== CELE_Y26E6A.3 Methyltransferase-like 26 in Caenorhabditis elegans ==

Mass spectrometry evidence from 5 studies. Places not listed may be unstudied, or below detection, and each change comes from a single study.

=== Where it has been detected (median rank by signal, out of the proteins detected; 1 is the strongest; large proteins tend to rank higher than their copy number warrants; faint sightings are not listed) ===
* dauer larva — no. 1800 of 3100 (1 study)
* whole animal — no. 2500 of 5200 (2 studies, 2100 to 2900)
* whole organism — no. 3100 of 4500 (1 study)

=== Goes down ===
* L3 larvae (exiting dauer) vs dauer larvae — whole daf-2(e1370) mutant Caenorhabditis elegans larvae — quantified only in dauer (n=3)
* ufd-3 mutant vs wild type — whole Caenorhabditis elegans worms — 6-fold (n=3)
* 200 µg/mL silica nanoparticles vs water mock control — whole 4-day-old adult Caenorhabditis elegans EG1285 unc-47p::GFP GABAergic reporter worms — 1.5-fold (n=6)